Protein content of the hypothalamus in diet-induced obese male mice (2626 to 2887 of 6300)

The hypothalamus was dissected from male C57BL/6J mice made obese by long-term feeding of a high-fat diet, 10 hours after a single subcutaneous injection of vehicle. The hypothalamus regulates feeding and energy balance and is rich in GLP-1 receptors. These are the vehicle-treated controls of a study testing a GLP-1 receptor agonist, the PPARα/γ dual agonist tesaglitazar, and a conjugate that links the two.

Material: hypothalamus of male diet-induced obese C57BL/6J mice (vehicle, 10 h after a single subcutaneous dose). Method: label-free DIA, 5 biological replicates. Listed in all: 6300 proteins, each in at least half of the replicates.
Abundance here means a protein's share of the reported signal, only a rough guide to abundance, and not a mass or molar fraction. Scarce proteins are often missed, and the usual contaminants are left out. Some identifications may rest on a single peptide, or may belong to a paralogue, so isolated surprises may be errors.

  Septin-2 (Septin2)  26 ppm
  Epoxide hydrolase 1 (Ephx1)  26 ppm
  Ras-related GTP-binding protein B (Rragb)  26 ppm
  V-type proton ATPase subunit S1 (Atp6ap1)  26 ppm
  E3 ubiquitin-protein ligase TRIM32 (Trim32)  26 ppm
  Ribosome maturation protein SBDS (Sbds)  26 ppm
  Sushi domain-containing protein 2 (Susd2)  26 ppm
  Nectin-1 (Nectin1)  26 ppm
  Elongation factor G, mitochondrial (Gfm1)  26 ppm
  Exocyst complex component 5 (Exoc5)  26 ppm
  Vacuolar ATPase assembly protein VMA12 (Vma12)  26 ppm
  Hepatoma-derived growth factor-related protein 2 (Hdgfl2)  26 ppm
  Tubulin-specific chaperone D (Tbcd)  26 ppm
  CCR4-NOT transcription complex subunit 1 (Cnot1)  26 ppm
  Ubiquitin-fold modifier-conjugating enzyme 1 (Ufc1)  26 ppm
  Tetratricopeptide repeat protein 1 (Ttc1)  26 ppm
  Serine/threonine-protein phosphatase 6 catalytic subunit (Ppp6c)  26 ppm
  Peptidyl-prolyl cis-trans isomerase F, mitochondrial (Ppif)  26 ppm
  Aminomethyltransferase, mitochondrial (Amt)  26 ppm
  Syntaxin-binding protein 6 (Stxbp6)  26 ppm
  Calcium/calmodulin-dependent protein kinase type 1D (Camk1d)  26 ppm
  NAD(+) hydrolase SARM1 (Sarm1)  26 ppm
  Ppfia1 protein (Ppfia1)  26 ppm
  Adenine phosphoribosyltransferase (Aprt)  26 ppm
  NPC intracellular cholesterol transporter 2 (Npc2)  26 ppm
  Selenocysteine-specific elongation factor (Eefsec)  26 ppm
  Casein kinase II subunit alpha' (Csnk2a2)  26 ppm
  Fibronectin (Fn1)  26 ppm
  WD repeat domain phosphoinositide-interacting protein 2 (Wipi2)  26 ppm
  Nucleolar and coiled-body phosphoprotein 1 (Nolc1)  26 ppm
  Importin-9 (Ipo9)  26 ppm
  Calmodulin-regulated spectrin-associated protein 1 (Camsap1)  26 ppm
  Dolichyl-diphosphooligosaccharide--protein glycosyltransferase subunit DAD1 (Dad1)  26 ppm
  CDGSH iron-sulfur domain-containing protein 2 (Cisd2)  26 ppm
  Ras-related protein Rap-1b (Rap1b)  25 ppm
  Magnesium transporter NIPA1 (Nipa1)  25 ppm
  DBIRD complex subunit ZNF326 (Znf326)  25 ppm
  Plexin-B2 (Plxnb2)  25 ppm
  Protein Tmed7 (Tmed7)  25 ppm
  Beta-hexosaminidase subunit alpha (Hexa)  25 ppm
  Secernin-2 (Scrn2)  25 ppm
  Cytoskeleton-associated protein 4 (Ckap4)  25 ppm
  Glutathione peroxidase 3 (Gpx3)  25 ppm
  Ubiquinol-cytochrome c reductase complex assembly factor 1 (Uqcc1)  25 ppm
  Coatomer subunit zeta-1 (Copz1)  25 ppm
  Phospholipase B1, membrane-associated (Plb1)  25 ppm
  Mannosyl-oligosaccharide glucosidase (Mogs)  25 ppm
  tRNA (34-2'-O)-methyltransferase regulator WDR6 (Wdr6)  25 ppm
  Malignant T-cell-amplified sequence 1 (Mcts1)  25 ppm
  Hepatoma-derived growth factor (Hdgf)  25 ppm
  Cartilage acidic protein 1 (Crtac1)  25 ppm
  Pyridoxal-dependent decarboxylase domain-containing protein 1 (Pdxdc1)  25 ppm
  Plasminogen (Plg)  25 ppm
  Serrate RNA effector molecule homolog (Srrt)  25 ppm
  Ras GTPase-activating protein 3 (Rasa3)  25 ppm
  Adhesion G protein-coupled receptor L1 (Adgrl1)  25 ppm
  Rho guanine nucleotide exchange factor 9 (Arhgef9)  25 ppm
  Integrin alpha-V (Itgav)  25 ppm
  Ubiquinone biosynthesis monooxygenase COQ6, mitochondrial (Coq6)  25 ppm
  C2 domain-containing protein 5 (C2cd5)  25 ppm
  Semaphorin-4B (Sema4b)  25 ppm
  Myeloid-associated differentiation marker (Myadm)  25 ppm
  Solute carrier family 22 member 4 (Slc22a4)  25 ppm
  ATP synthase mitochondrial F1 complex assembly factor 1 (Atpaf1)  25 ppm
  GPI-anchor transamidase (Pigk)  25 ppm
  CUGBP Elav-like family member 4 (Celf4)  25 ppm
  GTP-binding protein Di-Ras2 (Diras2)  25 ppm
  Cytochrome c oxidase subunit 3 (mt-Co3)  25 ppm
  Armadillo repeat-containing protein 10 (Armc10)  25 ppm
  SUMO-activating enzyme subunit 1 (Sae1)  25 ppm
  Mitotic checkpoint protein BUB3 (Bub3)  25 ppm
  [Pyruvate dehydrogenase (acetyl-transferring)] kinase isozyme 2, mitochondrial (Pdk2)  25 ppm
  Serine/arginine-rich splicing factor 6 (Srsf6)  25 ppm
  TBC1 domain family member 17 (Tbc1d17)  25 ppm
  Vitamin K epoxide reductase complex subunit 1-like protein 1 (Vkorc1l1)  25 ppm
  Prenylcysteine oxidase 1-like (Pcyox1l)  25 ppm
  BCAS3 microtubule associated cell migration factor (Bcas3)  25 ppm
  Cyclin-dependent kinase inhibitor 1B (Cdkn1b)  25 ppm
  Adipose-secreted signaling protein (Adissp)  25 ppm
  Misshapen-like kinase 1 (Mink1)  25 ppm
  Collagen alpha-1(I) chain (Col1a1)  25 ppm
  Carbonyl reductase [NADPH] 3 (Cbr3)  25 ppm
  T-complex protein 11-like protein 1 (Tcp11l1)  25 ppm
  Rab-like protein 6 (Rabl6)  25 ppm
  Vesicle-associated membrane protein 7 (Vamp7)  24 ppm
  Calcium-binding protein 39-like (Cab39l)  24 ppm
  Apoptosis regulator BAX (Bax)  24 ppm
  Peptidyl-prolyl cis-trans isomerase NIMA-interacting 4 (Pin4)  24 ppm
  Coiled-coil domain-containing protein 92 (Ccdc92)  24 ppm
  COX assembly mitochondrial protein 2 homolog (Cmc2)  24 ppm
  Host cell factor 1 (Hcfc1)  24 ppm
  Brefeldin A-inhibited guanine nucleotide-exchange protein 2 (Arfgef2)  24 ppm
  Intercellular adhesion molecule 5 (Icam5)  24 ppm
  Protein unc-13 homolog A (Unc13a)  24 ppm
  Serine/threonine-protein kinase 24 (Stk24)  24 ppm
  Transcription elongation factor SPT4-A (Supt4h1a/Supt4h1b)  24 ppm
  Isoform of Q80TK0, MCG19133, isoform CRA_b (A830010M20Rik)  24 ppm
  Vesicle transport protein GOT1B (Golt1b)  24 ppm
  Histone-arginine methyltransferase CARM1 (Carm1)  24 ppm
  1-phosphatidylinositol 4,5-bisphosphate phosphodiesterase gamma-1 (Plcg1)  24 ppm
  Protein CDV3 (Cdv3)  24 ppm
  Prolyl 3-hydroxylase OGFOD1 (Ogfod1)  24 ppm
  Isoform of Q9JHR7, Insulin-degrading enzyme (Ide)  24 ppm
  Small ribosomal subunit protein eS27-like (Rps27l)  24 ppm
  Glutathione S-transferase kappa 1 (Gstk1)  24 ppm
  Polyribonucleotide nucleotidyltransferase 1, mitochondrial (Pnpt1)  24 ppm
  Rho guanine nucleotide exchange factor 12 (Arhgef12)  24 ppm
  Ribosome-binding protein 1 (Rrbp1)  24 ppm
  Proline-rich transmembrane protein 3 (Prrt3)  24 ppm
  Splicing factor 3A subunit 2 (Sf3a2)  24 ppm
  ATP-dependent RNA helicase DHX15 (Dhx15)  24 ppm
  Guided entry of tail-anchored proteins factor 1 (Get1)  24 ppm
  Transportin-2 (Tnpo2)  24 ppm
  ETS-related transcription factor Elf-2 (Elf2)  24 ppm
  Histone-binding protein RBBP7 (Rbbp7)  24 ppm
  Transformer-2 protein homolog alpha (Tra2a)  24 ppm
  ER membrane protein complex subunit 8 (Emc8)  24 ppm
  KH domain-containing, RNA-binding, signal transduction-associated protein 3 (Khdrbs3)  24 ppm
  DnaJ homolog subfamily B member 1 (Dnajb1)  24 ppm
  E3 ubiquitin-protein ligase RNF13 (Rnf13)  24 ppm
  HEAT repeat-containing protein 5B (Heatr5b)  24 ppm
  Pro-neuropeptide Y (Npy)  24 ppm
  Cysteine-rich and transmembrane domain-containing protein 1 (Cystm1)  24 ppm
  Agouti-related protein (Agrp)  24 ppm
  Phosphoacetylglucosamine mutase (Pgm3)  24 ppm
  Cleavage stimulation factor subunit 2 (Cstf2)  24 ppm
  T-cell immunomodulatory protein (Itfg1)  24 ppm
  Signal peptidase complex subunit 2 (Spcs2)  24 ppm
  Phospholipid phosphatase 1 (Plpp1)  24 ppm
  Protein arginine N-methyltransferase 5 (Prmt5)  24 ppm
  Isoform of Q61037, Tuberin (Tsc2)  24 ppm
  Apoptosis inhibitor 5 (Api5)  24 ppm
  Inter-alpha-trypsin inhibitor heavy chain H1 (Itih1)  24 ppm
  2-methoxy-6-polyprenyl-1,4-benzoquinol methylase, mitochondrial (Coq5)  24 ppm
  Small ribosomal subunit protein mS34 (Mrps34)  24 ppm
  Neurensin-1 (Nrsn1)  24 ppm
  Islet cell autoantigen 1 (Ica1)  24 ppm
  Large ribosomal subunit protein mL53 (Mrpl53)  24 ppm
  Elongation factor-like GTPase 1 (Efl1)  24 ppm
  Mitochondrial fission regulator 1-like (Mtfr1l)  24 ppm
  Interferon-inducible double-stranded RNA-dependent protein kinase activator A (Prkra)  24 ppm
  Serine/threonine-protein phosphatase PGAM5, mitochondrial (Pgam5)  24 ppm
  Chitinase domain-containing protein 1 (Chid1)  24 ppm
  MICOS complex subunit Mic27 (Apool)  24 ppm
  RNA-binding protein EWS (Ewsr1)  24 ppm
  Trafficking protein particle complex subunit 5 (Trappc5)  24 ppm
  Small ribosomal subunit protein mS40 (Mrps18b)  24 ppm
  Evolutionarily conserved signaling intermediate in Toll pathway, mitochondrial (Ecsit)  24 ppm
  DCN1-like protein 3 (Dcun1d3)  24 ppm
  Rab GTPase-binding effector protein 1 (Rabep1)  24 ppm
  Protein BEX2 (Bex2)  24 ppm
  Isoform of O70362, Glycosylphosphatidylinositol specific phospholipase D1 (Gpld1)  23 ppm
  Beta-2-glycoprotein 1 (Apoh)  23 ppm
  Acidic leucine-rich nuclear phosphoprotein 32 family member B (Anp32b)  23 ppm
  Nuclear receptor coactivator 5 (Ncoa5)  23 ppm
  Peroxisomal membrane protein PEX14 (Pex14)  23 ppm
  Phosphatidylserine synthase 1 (Ptdss1)  23 ppm
  ADP-ribosylation factor 2 (Arf2)  23 ppm
  Signal peptidase complex catalytic subunit SEC11A (Sec11a)  23 ppm
  Synaptophysin-like protein 1 (Sypl1)  23 ppm
  Synaptotagmin-3 (Syt3)  23 ppm
  Mitochondrial import inner membrane translocase subunit TIM16 (Pam16)  23 ppm
  Hypocretin neuropeptide precursor (Hcrt)  23 ppm
  Exocyst complex component 1 (Exoc1)  23 ppm
  Trafficking protein particle complex subunit 2-like protein (Trappc2l)  23 ppm
  Isoform of Q61315, Adenomatosis polyposis coli (Apc)  23 ppm
  Protein SFI1 homolog (Sfi1)  23 ppm
  SHC-transforming protein 3 (Shc3)  23 ppm
  Golgi resident protein GCP60 (Acbd3)  23 ppm
  Protein Prr36 (Prr36)  23 ppm
  Mitochondrial inner membrane m-AAA protease component paraplegin (Spg7)  23 ppm
  Isoform of Q3TIX6, MCG130458 (Fubp3)  23 ppm
  Mitochondrial ribonuclease P catalytic subunit (Prorp)  23 ppm
  Ras-related GTP-binding protein A (Rraga)  23 ppm
  Tudor and KH domain-containing protein (Tdrkh)  23 ppm
  Kininogen-1 (Kng1)  23 ppm
  Uncharacterized protein C1orf21 homolog (Q8K207)  23 ppm
  Metabotropic glutamate receptor 5 (Grm5)  23 ppm
  Thiamine-triphosphatase (Thtpa)  23 ppm
  Lysine-specific histone demethylase 1A (Kdm1a)  23 ppm
  Disks large-associated protein 3 (Dlgap3)  23 ppm
  U6 snRNA-associated Sm-like protein LSm6 (Lsm6)  23 ppm
  ADP-ribosylation factor-binding protein GGA3 (Gga3)  23 ppm
  HCLS1-associated protein X-1 (Hax1)  23 ppm
  Endoplasmic reticulum transmembrane helix translocase (Atp13a1)  23 ppm
  Trans-1,2-dihydrobenzene-1,2-diol dehydrogenase (Dhdh)  23 ppm
  Podocalyxin-like protein 2 (Podxl2)  23 ppm
  N-acetylglucosamine-6-phosphate deacetylase (Amdhd2)  23 ppm
  Eukaryotic translation initiation factor 3 subunit M (Eif3m)  23 ppm
  Dynactin subunit 6 (Dctn6)  23 ppm
  Transcription factor BTF3 (Btf3)  23 ppm
  Cystine/glutamate transporter (Slc7a11)  23 ppm
  Xaa-Pro aminopeptidase 3 (Xpnpep3)  23 ppm
  Cytochrome c oxidase assembly factor 6 homolog (Coa6)  23 ppm
  Bax inhibitor 1 (Tmbim6)  23 ppm
  Calmodulin-regulated spectrin-associated protein 2 (Camsap2)  23 ppm
  Glutamate receptor 1 (Gria1)  23 ppm
  Sodium/hydrogen exchanger 7 (Slc9a7)  23 ppm
  Isoform of E9Q735, Ubiquitin conjugation factor E4 A (Ube4a)  23 ppm
  KH domain-containing RNA-binding protein QKI (Qki)  23 ppm
  Charged multivesicular body protein 7 (Chmp7)  23 ppm
  Cytosolic iron-sulfur assembly component 2B (Ciao2b)  23 ppm
  Calcium/calmodulin-dependent protein kinase kinase 2 (Camkk2)  23 ppm
  Histone acetyltransferase KAT8 (Kat8)  23 ppm
  MOB-like protein phocein (Mob4)  23 ppm
  Complement C1q subcomponent subunit A (C1qa)  23 ppm
  Cell division cycle 5-like protein (Cdc5l)  23 ppm
  NADPH:adrenodoxin oxidoreductase, mitochondrial (Fdxr)  23 ppm
  N-terminal kinase-like protein (Scyl1)  23 ppm
  Dynein light chain 2, cytoplasmic (Dynll2)  23 ppm
  Tetratricopeptide repeat protein 39C (Ttc39c)  23 ppm
  ADP-ribosylation factor-like protein 2 (Arl2)  23 ppm
  Rab GTPase-activating protein 1-like (Rabgap1l)  23 ppm
  Ribosyldihydronicotinamide dehydrogenase [quinone] (Nqo2)  23 ppm
  Ubiquitin carboxyl-terminal hydrolase 8 (Usp8)  23 ppm
  Eukaryotic translation initiation factor 3 subunit D (Eif3d)  22 ppm
  von Willebrand factor A domain-containing protein 1 (Vwa1)  22 ppm
  Phosphorylase b kinase gamma catalytic chain, skeletal muscle/heart isoform (Phkg1)  22 ppm
  Histone deacetylase 4 (Hdac4)  22 ppm
  CD44 antigen (Cd44)  22 ppm
  Phosphatidylinositol-3-phosphate phosphatase MTMR7 (Mtmr7)  22 ppm
  Sulfide:quinone oxidoreductase, mitochondrial (Sqor)  22 ppm
  Guanine nucleotide-binding protein subunit beta-4 (Gnb4)  22 ppm
  Ragulator complex protein LAMTOR5 (Lamtor5)  22 ppm
  mRNA export factor (Rae1)  22 ppm
  DIS3-like exonuclease 2 (Dis3l2)  22 ppm
  Ubiquitin carboxyl-terminal hydrolase CYLD (Cyld)  22 ppm
  Pumilio homolog 1 (Pum1)  22 ppm
  40-kDa huntingtin-associated protein (F8a1)  22 ppm
  Centromere/kinetochore protein zw10 homolog (Zw10)  22 ppm
  Glycogenin-1 (Gyg1)  22 ppm
  Transmembrane protein 9B (Tmem9b)  22 ppm
  WD repeat domain phosphoinositide-interacting protein 4 (Wdr45)  22 ppm
  Nucleoside diphosphate kinase 3 (Nme3)  22 ppm
  Neuron-specific vesicular protein calcyon (Caly)  22 ppm
  APC membrane recruitment protein 2 (Amer2)  22 ppm
  Malonyl-CoA-acyl carrier protein transacylase, mitochondrial (Mcat)  22 ppm
  NEDD4-like E3 ubiquitin-protein ligase WWP1 (Wwp1)  22 ppm
  Gamma-aminobutyric acid type B receptor subunit 1 (Gabbr1)  22 ppm
  WD repeat-containing protein 26 (Wdr26)  22 ppm
  Single-stranded DNA-binding protein 2 (Ssbp2)  22 ppm
  Migration and invasion enhancer 1 (Mien1)  22 ppm
  Cytochrome c oxidase assembly protein COX20, mitochondrial (Cox20)  22 ppm
  Electrogenic aspartate/glutamate antiporter SLC25A13, mitochondrial (Slc25a13)  22 ppm
  MCG22200, isoform CRA_b (Gpr165)  22 ppm
  RalA-binding protein 1 (Ralbp1)  22 ppm
  SEC23-interacting protein (Sec23ip)  22 ppm
  Copine-2 (Cpne2)  22 ppm
  Mitoguardin 2 (Miga2)  22 ppm
  ADP-ribosylation factor-like protein 1 (Arl1)  22 ppm
  Oxaloacetate tautomerase FAHD1, mitochondrial (Fahd1)  22 ppm
  Leucine-rich repeat LGI family member 3 (Lgi3)  22 ppm
  Protein-cysteine N-palmitoyltransferase HHAT-like protein (Hhatl)  22 ppm
  Vesicle transport protein SEC20 (Bnip1)  22 ppm
  Complex III assembly factor LYRM7 (Lyrm7)  22 ppm
  Protein arginine methyltransferase NDUFAF7, mitochondrial (Ndufaf7)  22 ppm
  Glia-derived nexin (Serpine2)  22 ppm
  Fructosamine-3-kinase (Fn3k)  22 ppm
  Galactokinase (Galk1)  22 ppm
  Protein shisa-9 (Shisa9)  22 ppm
  Rho GTPase-activating protein 26 (Arhgap26)  22 ppm
  Neuritin (Nrn1)  22 ppm